CHIA Endochitinase A, Zea mays [P29022]

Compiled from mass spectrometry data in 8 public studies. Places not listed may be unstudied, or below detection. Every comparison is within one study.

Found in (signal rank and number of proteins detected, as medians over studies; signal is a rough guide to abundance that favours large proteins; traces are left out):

  callus: no. 82 of 1400 (1 study)
  leaf (Zea mays with Bipolaris maydis): no. 220 of 680 (1 study)
  leaf: no. 630 of 1700 (1 study)
  embryo: no. 590 of 1400 (1 study)
  root: no. 840 of 1600 (4 studies, 500 to 1300)

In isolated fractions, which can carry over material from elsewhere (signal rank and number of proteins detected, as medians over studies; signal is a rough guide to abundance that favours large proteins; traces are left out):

  leaf, depleted of abundant proteins: no. 120 of 2100 (1 study)

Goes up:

  callus induced from immature embryo (one month) vs immature embryo, in callus induced in culture from immature zygotic embryos of maize Tuxpeño VS-535 vs immature zygotic embryos of maize Tuxpeño VS-535: quantified only in Callus from immature (n=3)
  callus induced from mature embryo (one month) vs mature embryo, in callus induced in culture from mature zygotic embryos of maize Tuxpeño VS-535 vs mature zygotic embryos of maize Tuxpeño VS-535: 4.5x (n=3)
  mature embryo vs immature embryo, in mature zygotic embryos of maize Tuxpeño VS-535 vs immature zygotic embryos of maize Tuxpeño VS-535: quantified only in Mature embryo (n=3)
  drought (10 days) vs well-watered, in inbred B73, in RuBisCO-depleted leaf extracts of maize inbred B73: 1.8x (n=3)
  PEG osmotic stress vs control in sensitive line, in leaves of popcorn maize seedlings of the osmotic-sensitive inbred line 1877-3: 6.2x (n=3)